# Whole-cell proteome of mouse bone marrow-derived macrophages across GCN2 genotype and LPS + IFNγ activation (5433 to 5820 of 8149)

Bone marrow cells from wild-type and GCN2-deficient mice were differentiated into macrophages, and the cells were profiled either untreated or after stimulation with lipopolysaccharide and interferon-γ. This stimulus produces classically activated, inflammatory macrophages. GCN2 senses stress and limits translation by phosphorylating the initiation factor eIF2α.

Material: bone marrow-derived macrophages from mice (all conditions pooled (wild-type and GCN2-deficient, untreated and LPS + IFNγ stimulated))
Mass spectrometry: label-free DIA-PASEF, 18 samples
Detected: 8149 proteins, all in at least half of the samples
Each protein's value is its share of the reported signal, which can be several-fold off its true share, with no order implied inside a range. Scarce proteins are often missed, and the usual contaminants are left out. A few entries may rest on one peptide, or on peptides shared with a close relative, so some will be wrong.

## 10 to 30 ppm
RIKEN cDNA 0610012G03 gene (0610012G03Rik); Serine/threonine-protein kinase LMTK1 (Aatk); Phospholipid-transporting ATPase ABCA1 (Abca1); ATP-binding cassette sub-family B member 10, mitochondrial (Abcb10); Mitochondrial potassium channel ATP-binding subunit (Abcb8); 1-acylglycerol-3-phosphate O-acyltransferase ABHD5 (Abhd5); Actin-related protein 5 (Actr5); Actin-related protein 8 (Actr8); Activin receptor type-1-like (Acvrl1); tRNA-specific adenosine deaminase 2 (Adat2); Probable inactive tRNA-specific adenosine deaminase-like protein 3 (Adat3); ADP-ribosylhydrolase ARH3 (Adprs).
Activator of 90 kDa heat shock protein ATPase homolog 2 (Ahsa2); RAC-gamma serine/threonine-protein kinase (Akt3); 5-aminolevulinate synthase, non-specific, mitochondrial (Alas1); Ankyrin repeat and IBR domain-containing protein 1 (Ankib1); Ankyrin repeat domain-containing protein 49 (Ankrd49); Amine oxidase [copper-containing] 3 (Aoc3/Aoc2); Gamma-secretase subunit APH-1A (Aph1a); Brefeldin A-inhibited guanine nucleotide-exchange protein 3 (Arfgef3); Arfaptin-2 (Arfip2); ADP-ribosylation factor-related protein 1 (Arfrp1); ADP-ribosylation factor-like protein 6-interacting protein 6 (Arl6ip6); Armadillo repeat-containing protein 7 (Armc7).
Arylsulfatase K (Arsk); Calcium-transporting ATPase (Atp2c1); Beta-1,3-galactosyltransferase 6 (B3galt6); B-cell CLL/lymphoma 7 protein family member C (Bcl7c); Biogenesis of lysosome-related organelles complex 1 subunit 2 (Bloc1s2); BCL2/adenovirus E1B 19 kDa protein-interacting protein 3-like (Bnip3l); BLOC-1-related complex subunit 8 (Borcs8); Serine/threonine-protein kinase B-raf (Braf); Membrane protein BRI3 (Bri3); BUD13 homolog (Bud13); Complement C1q subcomponent subunit A (C1qa); C2 domain-containing protein 5 (C2cd5).
Carbonic anhydrase 5B, mitochondrial (Ca5b); Calcium-binding and coiled-coil domain-containing protein 1 (Calcoco1); Coiled-coil domain-containing protein 117 (Ccdc117); Coiled-coil domain-containing protein 186 (Ccdc186); Girdin (Ccdc88a); Coiled-coil domain-containing protein 91 (Ccdc91); ADP-ribosyl cyclase/cyclic ADP-ribose hydrolase 1 (Cd38); Cell division cycle protein 27 homolog (Cdc27); CDAN1-interacting nuclease 1 (Cdin1); Cyclin-dependent kinase 4 (Cdk4); Cyclin-dependent kinase 7 (Cdk7); Chromodomain Y-like protein (Cdyl).
CCAAT/enhancer-binding protein zeta (Cebpz); Centromere protein Q (Cenpq); Centrosomal protein of 131 kDa (Cep131); Properdin (Cfp); Chromodomain-helicase-DNA-binding protein 1 (Chd1); Carbohydrate sulfotransferase 14 (Chst14); Cold-inducible RNA-binding protein (Cirbp); H(+)/Cl(-) exchange transporter 3 (Clcn3); Ciliary neurotrophic factor (Cntf); Collagen alpha-1(XV) chain (Col15a1); Ubiquinone biosynthesis protein COQ4 homolog, mitochondrial (Coq4); Cytochrome c oxidase subunit 7A1, mitochondrial (Cox7a1).
Ceruloplasmin (Cp); Cleavage and polyadenylation specificity factor subunit 4 (Cpsf4); Protein cereblon (Crbn); Cleavage stimulation factor subunit 2 tau variant (Cstf2t); Death-associated protein kinase 3 (Dapk3); DDB1- and CUL4-associated factor 11 (Dcaf11); DDB1- and CUL4-associated factor 13 (Dcaf13); m7GpppN-mRNA hydrolase (Dcp2); DCN1-like protein 2 (Dcun1d2); Probable ATP-dependent RNA helicase DDX59 (Ddx59); DENN domain-containing protein 1B (Dennd1b); Diacylglycerol kinase gamma (Dgkg).
Delta(24)-sterol reductase (Dhcr24); Probable ATP-dependent RNA helicase DHX34 (Dhx34); ATP synthase subunit s, mitochondrial (Dmac2l); Dynein axonemal assembly factor 10 (Dnaaf10); DnaJ homolog subfamily C member 17 (Dnajc17); Mitochondrial import inner membrane translocase subunit TIM14 (Dnajc19); DnaJ homolog subfamily C member 5 (Dnajc5); Dynamin-binding protein (Dnmbp); Protein C-mannosyl-transferase DPY19L1 (Dpy19l1); DNA damage-regulated autophagy modulator protein 1 (Dram1); Interleukin-27 subunit beta (Ebi3); Endothelin-converting enzyme 1 (Ece1).
Enoyl-CoA hydratase domain-containing protein 3, mitochondrial (Echdc3); Evolutionarily conserved signaling intermediate in Toll pathway, mitochondrial (Ecsit); ER degradation-enhancing alpha-mannosidase-like protein 3 (Edem3); EMILIN-1 (Emilin1); Endonuclease G, mitochondrial (Endog); Mammalian ependymin-related protein 1 (Epdr1); Nuclease EXOG, mitochondrial (Exog); Interferon-gamma-inducible GTPase Ifgga4 protein (F830016B08Rik); Fumarylacetoacetase (Fah); Protein FAM118B (Fam118b); Myelin-associated neurite-outgrowth inhibitor (Fam168b); Tumor necrosis factor receptor superfamily member 6 (Fas).
F-box only protein 3 (Fbxo3); F-box only protein 7 (Fbxo7); FERRY endosomal RAB5 effector complex subunit 3 (Ferry3); Fibroleukin (Fgl2); Protein FMC1 homolog (Fmc1); Protein c-Fos (Fos); Protein furry homolog (Fry); tRNA (cytidine(32)/guanosine(34)-2'-O)-methyltransferase (Ftsj1); Frizzled-7 (Fzd7); Gem (Nuclear organelle) associated protein 4 (Gemin4); Geranylgeranyl pyrophosphate synthase (Ggps1); Glucose-induced degradation protein 4 homolog (Gid4).
Glioma pathogenesis-related protein 1 (Glipr1); Guanine nucleotide-binding protein subunit gamma (Gm20503); Guanine nucleotide-binding protein G(I)/G(S)/G(O) subunit gamma-T2 (Gngt2); Nucleolar GTP-binding protein 2 (Gnl2); Glucosamine 6-phosphate N-acetyltransferase (Gnpnat1); G patch domain-containing protein 8 (Gpatch8); Gasdermin-E (Gsdme); H1 histone family, member X (H1f10); HAUS augmin-like complex subunit 8 (Haus8); Hepatitis A virus cellular receptor 2 homolog (Havcr2); Protein deacetylase HDAC6 (Hdac6); Haloacid dehalogenase-like hydrolase domain-containing 5 (Hdhd5).
HIRA-interacting protein 3 (Hirip3); Transcription factor HIVEP2 (Hivep2); Protein Hook homolog 2 (Hook2); Iron-sulfur cluster assembly factor IBA57, mitochondrial (Iba57); U3 small nucleolar ribonucleoprotein protein IMP3 (Imp3); SOSS complex subunit C (Inip); Insulin receptor (Insr); Integrator complex subunit 7 (Ints7); Integrator complex subunit 8 (Ints8); Inositol 1,4,5-triphosphate receptor associated 2 (Irag2); Interferon regulatory factor 2-binding protein 1 (Irf2bp1); Integral membrane protein 2C (Itm2c).
Inositol 1,4,5-trisphosphate receptor-interacting protein (Itprip); Probable JmjC domain-containing histone demethylation protein 2C (Jmjd1c); Protein JTB (Jtb); BTB/POZ domain-containing protein KCTD21 (Kctd21); Protein KHNYN (Khnyn); Kinase D-interacting substrate 220 (Kidins220); Kinesin-like protein KIF2C (Kif2c); Chromosome-associated kinesin KIF4 (Kif4); DNA/RNA-binding protein KIN17 (Kin); Kelch-like protein 2 (Klhl2); Plasma kallikrein (Klkb1); Protein LLP homolog (Llph).
Leucine-rich repeat flightless-interacting protein 2 (Lrrfip2); E3 ubiquitin-protein ligase LRSAM1 (Lrsam1); MAD2L1-binding protein (Mad2l1bp); Protein MAK16 homolog (Mak16); Dual specificity mitogen-activated protein kinase kinase 7 (Map2k7); Methyl-CpG-binding domain protein 3 (Mbd3); MyoD family inhibitor domain-containing protein (Mdfic); Mediator of RNA polymerase II transcription subunit 13 (Med13); Mediator of RNA polymerase II transcription subunit 17 (Med17); Mediator of RNA polymerase II transcription subunit 22 (Med22); Mediator of RNA polymerase II transcription subunit 25 (Med25); eEF1A lysine and N-terminal methyltransferase (Mettl13).
Mitofusin-2 (Mfn2); Mitotic deacetylase-associated SANT domain protein (Mideas); MIF4G domain-containing protein (Mif4gd); MAP kinase-interacting serine/threonine-protein kinase 1 (Mknk1); Vacuolar fusion protein MON1 homolog B (Mon1b); U3 small nucleolar ribonucleoprotein protein MPP10 (Mphosph10); Mitochondrial inner membrane protein Mpv17 (Mpv17); Large ribosomal subunit protein uL1m (Mrpl1); Large ribosomal subunit protein uL23m (Mrpl23); Small ribosomal subunit protein uS15m (Mrps15); Ribosome-recycling factor, mitochondrial (Mrrf); DNA mismatch repair protein (Msh3).
NADH-ubiquinone oxidoreductase chain 1 (Mtnd1); NADH-ubiquinone oxidoreductase chain 5 (Mtnd5); Max dimerization protein 1 (Mxd1); NEDD4-binding protein 1 (N4bp1); N-acylneuraminate-9-phosphatase (Nanp); Bifunctional heparan sulfate N-deacetylase/N-sulfotransferase 2 (Ndst2); NADH dehydrogenase [ubiquinone] 1 alpha subcomplex subunit 11 (Ndufa11); NADH dehydrogenase [ubiquinone] 1 alpha subcomplex assembly factor 4 (Ndufaf4); Peptide-N(4)-(N-acetyl-beta-glucosaminyl)asparagine amidase (Ngly1); Nicotinamide riboside kinase 1 (Nmrk1); Nucleotide-binding oligomerization domain-containing protein 1 (Nod1); Nucleolar protein 14 (Nop14).
Nostrin (Nostrin); Neurogenic locus notch homolog protein 3 (Notch3); Nuclear receptor subfamily 2 group C member 2 (Nr2c2); Protein N-terminal glutamine amidohydrolase (Ntaq1); Inositol polyphosphate 5-phosphatase OCRL (Ocrl); OTU domain-containing protein 1 (Otud1); Pantothenate kinase 2, mitochondrial (Pank2); Protein mono-ADP-ribosyltransferase PARP8 (Parp8); p53 and DNA damage-regulated protein 1 (Pdrg1); Peroxisomal membrane protein PEX13 (Pex13); 6-phosphofructo-2-kinase/fructose-2,6-bisphosphatase 2 (Pfkfb2); Profilin-3 (Pfn3).
PHD finger protein 12 (Phf12); PHD finger protein 14 (Phf14); Histone lysine demethylase PHF8 (Phf8); Phosphorylase b kinase regulatory subunit alpha, liver isoform (Phka2); Phosphorylase b kinase gamma catalytic chain, liver/testis isoform (Phkg2); Urokinase plasminogen activator surface receptor (Plaur); Plexin domain-containing protein 1 (Plxdc1); Plexin domain-containing protein 2 (Plxdc2); Protein O-glucosyltransferase 3 (Poglut3); DNA polymerase beta (Polb); DNA-directed RNA polymerase I subunit RPA43 (Polr1f); DNA-directed RNA polymerase III subunit RPC6 (Polr3f).
Ribonuclease P protein subunit p29 (Pop4); POU domain, class 2, transcription factor 2 (Pou2f2); RelA-associated inhibitor (Ppp1r13l); Serine/threonine-protein phosphatase 6 regulatory subunit 2 (Ppp6r2); Proteoglycan 3 (Prg3); Protein kinase C eta type (Prkch); PRKR-interacting protein 1 (Prkrip1); PH and SEC7 domain-containing protein 3 (Psd3); Phosphatidylserine synthase 1 (Ptdss1); Phosphatidylglycerophosphatase and protein-tyrosine phosphatase 1 (Ptpmt1); Receptor-type tyrosine-protein phosphatase gamma (Ptprg); Pseudouridylate synthase 1 homolog (Pus1).
Transmembrane protein C1orf162 homolog (Q3U7U4); UPF0598 protein C8orf82 homolog (Q8VE95); Coiled-coil domain-containing protein R3HCC1L (R3hcc1l); R3H domain-containing protein 2 (R3hdm2); R3H domain-containing protein 4 (R3hdm4); Ras-related protein Rab-23 (Rab23); Ras-related protein Rab-27A (Rab27a); Rac GTPase-activating protein 1 (Racgap1); Retinoic acid early-inducible protein 1-epsilon (Raet1e); Ral GTPase-activating protein subunit alpha-1 (Ralgapa1); RAS guanyl-releasing protein 4 (Rasgrp4); Ras association domain-containing protein 1 (Rassf1).
Retinoblastoma-like protein 1 (Rbl1); Putative RNA-binding protein 15B (Rbm15b); Roquin-1 (Rc3h1); RELT-like protein 1 (Rell1); Ral guanine nucleotide dissociation stimulator-like 2 (Rgl2); Regucalcin (Rgn); Guanine nucleotide exchange factor subunit RIC1 (Ric1); Serine/threonine-protein kinase RIO1 (Riok1); Regulator of microtubule dynamics protein 2 (Rmdn2); E3 ubiquitin-protein ligase RNF135 (Rnf135); RNA-binding protein Ro60 (RO60); Ribosome production factor 2 homolog (Rpf2).
Large ribosomal subunit protein uL3-like (Rpl3l); Ribosomal RNA-processing protein 8 (Rrp8); Run domain Beclin-1-interacting and cysteine-rich domain-containing protein (Rubcn); Sterile alpha motif domain-containing protein 1 (Samd1); Histone deacetylase complex subunit SAP30 (Sap30); Protein strawberry notch homolog 2 (Sbno2); SR-related and CTD-associated factor 8 (Scaf8); Secretory carrier-associated membrane protein (Scamp2); Selenoprotein K (Selenok); Protein adenylyltransferase SelO, mitochondrial (Selenoo); Selenoprotein P (Selenop); P-selectin glycoprotein ligand 1 (Selplg).
Sentrin-specific protease 1 (Senp1); Selenide, water dikinase 2 (Sephs2); O-phosphoseryl-tRNA(Sec) selenium transferase (Sepsecs); Septin-6 (Septin6); Secretion-regulating guanine nucleotide exchange factor (Sergef); Splicing factor 3B subunit 5 (Sf3b5); Sideroflexin-2 (Sfxn2); Serine/threonine-protein kinase Sgk3 (Sgk3); SH2B adapter protein 1 (Sh2b1); SH3 domain-binding protein 4 (Sh3bp4); SH3KBP1-binding protein 1 (Shkbp1); Monocarboxylate transporter 1 (Slc16a1).
Monocarboxylate transporter 10 (Slc16a10); Equilibrative nucleoside transporter 1 (Slc29a1); Protein SLC31A2 (Slc31a2); Solute carrier family 35 member E1 (Slc35e1); Sodium/hydrogen exchanger 1 (Slc9a1); Nonsense-mediated mRNA decay factor SMG5 (Smg5); U4/U6.U5 small nuclear ribonucleoprotein 27 kDa protein (Snrnp27); Sorting nexin-11 (Snx11); Sorting nexin-13 (Snx13); Suppressor of cytokine signaling 6 (Socs6); Transcription factor Sp3 (Sp3); SPARC (Sparc).
Snf2-related CREBBP activator protein (Srcap); AMSH-like protease (Stambpl1); Stathmin-2 (Stmn2); Formylglycine-generating enzyme (Sumf1); Surfeit locus protein 1 (Surf1); RISC-loading complex subunit TARBP2 (Tarbp2); TBC1 domain family member 9 (Tbc1d9); Ribosome quality control complex subunit TCF25 (Tcf25); Transcription factor 7-like 2 (Tcf7l2); Tyrosyl-DNA phosphodiesterase 1 (Tdp1); Telomeric repeat-binding factor 2 (Terf2); Transcription factor Dp-1 (Tfdp1).
Tubulointerstitial nephritis antigen-like (Tinagl1); TLE family member 5 (Tle5); Transmembrane 6 superfamily member 1 (Tm6sf1); Transmembrane 7 superfamily member 3 (Tm7sf3); Tumor necrosis factor ligand superfamily member 13 (Tnfsf13); DNA topoisomerase 2-binding protein 1 (Topbp1); Two pore calcium channel protein 1 (Tpcn1); Protein-tyrosine sulfotransferase 1 (Tpst1); Protein-tyrosine sulfotransferase 2 (Tpst2); Tripartite motif-containing protein 12A (Trim12a); Tripartite motif-containing protein 16 (Trim16); E3 ubiquitin-protein ligase TRIM23 (Trim23).
E3 ubiquitin-protein ligase TRIM41 (Trim41); tRNA (guanine(10)-N2)-methyltransferase homolog (Trmt11); tRNA (adenine(58)-N(1))-methyltransferase catalytic subunit TRMT61A (Trmt61a); Tetraspanin-14 (Tspan14); Tumor suppressor candidate 2 (Tusc2); Terminal uridylyltransferase 4 (Tut4); Twisted gastrulation protein homolog 1 (Twsg1); S-adenosyl-L-methionine-dependent tRNA 4-demethylwyosine synthase TYW1 (Tyw1); Ubiquitin-conjugating enzyme E2 A (Ube2a); Ubiquitin-conjugating enzyme E2 G1 (Ube2g1); UBX domain-containing protein 8 (Ubxn8); Up-regulator of cell proliferation (Urgcp).
Ubiquitin carboxyl-terminal hydrolase 12 (Usp12); Protein virilizer homolog (Virma); Vacuolar protein sorting 13D (Vps13d); Vacuolar protein sorting-associated protein 72 homolog (Vps72); WD repeat-containing protein 3 (Wdr3); WD repeat-containing protein 62 (Wdr62); WD and tetratricopeptide repeats protein 1 (Wdtc1); DNA repair protein complementing XP-C cells homolog (Xpc); Solute carrier family 53 member 1 (Xpr1); DNA repair protein XRCC4 (Xrcc4); Xyloside xylosyltransferase 1 (Xxylt1); Xylulose kinase (Xylb).
YEATS domain-containing protein 4 (Yeats4); Protein YIF1B (Yif1b); Zinc finger CCCH domain-containing protein 14 (Zc3h14); mRNA decay activator protein ZFP36L1 (Zfp36l1); Zinc finger protein 646 (Zfp646); Zinc finger protein 871 (Zfp871); Zinc finger TRAF-type-containing protein 1 (Zftraf1); Zinc finger protein 318 (Znf318); Zinc finger protein 592 (Znf592); E3 ubiquitin-protein ligase ZNRF2 (Znrf2).

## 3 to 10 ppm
Alanine--tRNA ligase, mitochondrial (Aars2); Agrin (Agrn); Ankyrin repeat domain-containing protein 46 (Ankrd46); Armadillo-like helical domain-containing protein 3 (Armh3); C1GALT1-specific chaperone 1 (C1galt1c1); Histone-arginine methyltransferase CARM1 (Carm1); Claudin domain-containing protein 1 (Cldnd1); Collagen alpha-2(IV) chain (Col4a2); CTD nuclear envelope phosphatase 1 (Ctdnep1).
Protein CTLA-2-beta (Ctla2b); DDRGK domain-containing protein 1 (Ddrgk1); DExD/H box helicase 60 (Ddx60); Dipeptidase 2 (Dpep2); EEIG family member 2 (Eeig2); FAD-dependent oxidoreductase domain-containing protein 1 (Foxred1); Fascin (Fscn1); Gamma-aminobutyric acid receptor-associated protein (Gabarap); Gamma-glutamylaminecyclotransferase (Ggact).
N-acetylglucosamine-1-phosphotransferase subunits alpha/beta (Gnptab); EKC/KEOPS complex subunit GON7 (Gon7); General transcription factor IIE subunit 2 (Gtf2e2); HECT domain E3 ubiquitin protein ligase 4 (Hectd4); Intraflagellar transport protein 172 homolog (Ift172); Iron-sulfur cluster assembly 1 homolog, mitochondrial (Isca1); Inositol-tetrakisphosphate 1-kinase (Itpk1); Kinesin-like protein KIF3B (Kif3b); Mitogen-activated protein kinase kinase kinase kinase 5 (Map4k5).
Mediator of RNA polymerase II transcription subunit 31 (Med31); MICAL-like protein 1 (Micall1); Myosin light chain 6B (Myl6b); N-terminal Xaa-Pro-Lys N-methyltransferase 1 (Ntmt1); High affinity cAMP-specific and IBMX-insensitive 3',5'-cyclic phosphodiesterase 8A (Pde8a); Probable thioesterase PNKD (Pnkd); DNA-directed RNA polymerase III subunit RPC5 (Polr3e); Protein PRRC2B (Prrc2b); Gamma-secretase subunit PEN-2 (Psenen).
UPF0235 protein C15orf40 homolog (Q9CRC3); RNA 3'-terminal phosphate cyclase-like protein (Rcl1); Regulatory factor X-associated protein (Rfxap); Rho family-interacting cell polarization regulator 1 (Ripor1); E3 ubiquitin-protein ligase RNF10 (Rnf10); Protein rogdi homolog (Rogdi); Sestrin-1 (Sesn1); SH3 domain and tetratricopeptide repeats 1 (Sh3tc1); Signal-induced proliferation-associated 1-like protein 1 (Sipa1l1).
StAR-related lipid transfer protein 8 (Stard8); Suppressor of fused homolog (Sufu); Syntabulin (Sybu); TBC1 domain family member 7 (Tbc1d7); Telomeric repeat-binding factor 2-interacting protein 1 (Terf2ip); Tonsoku-like protein (Tonsl); E3 ubiquitin-protein ligase TRIM11 (Trim11); WD repeat-containing protein 89 (Wdr89); Protein YIF1A (Yif1a).